## MSSP1 – Monosaccharide-sensing protein 1 in Arabidopsis thaliana

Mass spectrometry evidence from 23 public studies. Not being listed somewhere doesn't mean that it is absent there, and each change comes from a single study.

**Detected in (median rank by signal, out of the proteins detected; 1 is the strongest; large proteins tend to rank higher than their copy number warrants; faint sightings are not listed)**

- root	no. 1800 of 5700 (6 studies, 1000 to 3000)
- seedling	no. 2500 of 4900 (7 studies, 810 to 4500)
- shoot	no. 3000 of 5300 (2 studies, 2700 to 3300)
- rosette	no. 2900 of 4600 (2 studies, 2000 to 3800)
- seed	no. 5300 of 7800 (1 study)
- whole plant	no. 6800 of 10000 (1 study)

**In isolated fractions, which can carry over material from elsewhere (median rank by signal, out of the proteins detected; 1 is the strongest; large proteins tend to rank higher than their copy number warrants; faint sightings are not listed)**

- root, plasma membrane	no. 110 of 4800 (1 study)
- leaf, membranes	no. 720 of 2600 (1 study)

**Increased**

- pNHP1 line vs wild type — leaves of 28-day-old Arabidopsis thaliana plants — 1.8-fold (n=3)
- pNHP2 line vs wild type — leaves of 28-day-old Arabidopsis thaliana plants — 1.6-fold (n=3)
- nitrogen starvation vs control with nitrogen, in atg5 knockout — Arabidopsis thaliana plants — quantified only in atg5 N starvation (n=4)

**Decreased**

- Cvi-0 vs Col-0, imbibed seeds, polysomal fraction — seeds of Arabidopsis thaliana accession Cvi-0 vs seeds of Arabidopsis thaliana accession Col-0 — 3.4-fold (n=3)
- 24 h white light vs 0 h (etiolated) — whole seedlings of Arabidopsis thaliana Col-0 grown 3 days in the dark — 1.7-fold (n=3)
- 48 h white light vs 0 h (etiolated) — whole seedlings of Arabidopsis thaliana Col-0 grown 3 days in the dark — 2.1-fold (n=3)
- 72 h white light vs 0 h (etiolated) — whole seedlings of Arabidopsis thaliana Col-0 grown 3 days in the dark — 2.5-fold (n=3)
- 96 h white light vs 0 h (etiolated) — whole seedlings of Arabidopsis thaliana Col-0 grown 3 days in the dark — 2.8-fold (n=3)
- carbon starvation vs control with carbon, in atg5 knockout — Arabidopsis thaliana plants — 7.3-fold (n=4)
- carbon starvation vs control with carbon, in atg8 nine-gene mutant — Arabidopsis thaliana plants — quantified only in atg8 control (n=4)

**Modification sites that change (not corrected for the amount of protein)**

- K479 ubiquitination (K-ε-GG) (Q96290): dexamethasone (10 µM, 6 h, VND7 induction) vs mock, in VND7-VP16-GR line — 10-day-old Arabidopsis thaliana seedlings — 2.3-fold higher (n=4)